Metabolite differences in liver macrophages of beta-thalassemic Hbbth3/+ mice versus wild-type mice (positive-ion LC-MS)

Hbbth3/+ mice are heterozygous for a deletion of the beta-major and beta-minor globin genes and model beta-thalassemia intermedia, in which macrophages take up large numbers of damaged red cells. Liver macrophages from adult female Hbbth3/+ mice were compared with those from wild-type C57BL/6 mice. Amino acids, acylcarnitines and related metabolites were measured by reversed-phase LC-MS in positive-ion mode.

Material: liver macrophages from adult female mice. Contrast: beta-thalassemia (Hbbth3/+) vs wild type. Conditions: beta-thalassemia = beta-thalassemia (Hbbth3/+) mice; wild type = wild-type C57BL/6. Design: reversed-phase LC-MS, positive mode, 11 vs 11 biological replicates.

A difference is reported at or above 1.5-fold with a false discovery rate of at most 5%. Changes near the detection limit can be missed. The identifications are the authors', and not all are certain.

Of 63 compounds tested, 1 was higher and 4 lower in “beta-thalassemia” than in “wild type”.

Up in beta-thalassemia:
metabolite,fold,replicates_agreeing
Lysine,2-fold,10/11

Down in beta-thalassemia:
compound,fold,replicates_agreeing
Pantothenic acid,3-fold,11/11
CAR 4:0,2.9-fold,11/11
Pantetheine,2.8-fold,11/11
CAR 8:0;OH,2.2-fold,11/11

Pantothenate (vitamin B5) and pantetheine, both precursors of coenzyme A, are lower in thalassemic macrophages, alongside the acylcarnitines butyrylcarnitine and hydroxyoctanoylcarnitine. Lysine is higher.